rab GDP dissociation inhibitor alpha isoform X2 (XP_020936412.1), Sus scrofa

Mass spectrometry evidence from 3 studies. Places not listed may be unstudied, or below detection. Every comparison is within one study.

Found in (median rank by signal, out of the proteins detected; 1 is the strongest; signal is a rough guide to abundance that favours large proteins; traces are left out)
* heart | rank 490 of 1700 (1 study)
* muscle satellite cells | rank 980 of 2700 (1 study)
* skeletal muscle (thigh) | rank 910 of 1700 (1 study)
* skeletal muscle (upper arm) | rank 900 of 1600 (1 study)
* skeletal muscle | rank 980 of 1800 (2 studies, 920 to 1000)